Title: Rattus norvegicus Gga2 (Golgi associated, gamma adaptin ear containing, ARF binding protein 2) [G3V8F7]

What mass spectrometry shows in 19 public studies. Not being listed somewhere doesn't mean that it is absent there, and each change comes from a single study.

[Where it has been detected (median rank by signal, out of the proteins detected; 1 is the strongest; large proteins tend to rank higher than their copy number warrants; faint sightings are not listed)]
NR8383 cells; no. 990 of 6000 (1 study)
submandibular gland; no. 1700 of 4700 (1 study)
cardiomyocytes; no. 2100 of 5500 (1 study)
cultured neuronal cells; no. 2300 of 6300 (1 study)
PC12 cells; no. 1800 of 3600 (1 study)
neurointermediate lobe of pituitary; no. 2700 of 7400 (2 studies, 2300 to 3000)
kidney; no. 2900 of 7600 (2 studies, 2000 to 3700)
heart primordium; no. 2900 of 7200 (1 study)
left ventricle; no. 2800 of 5400 (1 study)
astrocytes; no. 2400 of 3700 (1 study)
right ventricle; no. 3000 of 5300 (1 study)
right atrium; no. 3100 of 5700 (1 study)
primitive heart tube; no. 3600 of 7100 (1 study)
left atrium; no. 3400 of 5600 (1 study)
INS-1 cells; no. 3300 of 5000 (1 study)
hippocampus; no. 4400 of 8500 (2 studies, 2600 to 6200)
heart; no. 4000 of 6400 (3 studies, 2000 to 4300)
bone marrow mesenchymal stromal cells; no. 4900 of 7300 (1 study)

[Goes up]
membrane-enriched fraction of rat L6 myoblast cell line differentiated into myotubes | 7-day myotubes vs undifferentiated myoblasts | 1.4x (n=3)